Title: atp6v1d – V-type proton ATPase subunit D in Danio rerio

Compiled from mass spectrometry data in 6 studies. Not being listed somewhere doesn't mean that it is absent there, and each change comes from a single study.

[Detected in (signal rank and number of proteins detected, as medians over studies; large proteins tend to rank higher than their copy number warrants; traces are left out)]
- eye [no. 950 of 2700 (1 study)]
- PAC2 cells [no. 1500 of 6400 (1 study)]
- embryo [no. 1600 of 3800 (1 study)]
- larval trunk [no. 2200 of 5700 (1 study)]
- atrium [no. 2200 of 5300 (1 study)]
- liver [no. 2300 of 5200 (1 study)]
- ventricle [no. 2700 of 5000 (1 study)]